== Copg1 (Coatomer subunit gamma) in Cricetulus griseus [G3HID3] ==

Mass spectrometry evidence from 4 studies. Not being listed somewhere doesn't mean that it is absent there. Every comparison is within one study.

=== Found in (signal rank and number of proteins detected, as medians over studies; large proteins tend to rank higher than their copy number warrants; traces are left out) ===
  CHO-K1 cells [#310 of 3700 (4 studies, 170 to 740)]
  CHO-K1GS cells [#620 of 4700 (1 study)]

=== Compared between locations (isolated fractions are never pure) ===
  Cricetulus griseus CHO-K1 cells | small extracellular vesicles vs soluble host cell protein, late death phase | quantified only in EV late death (n=2)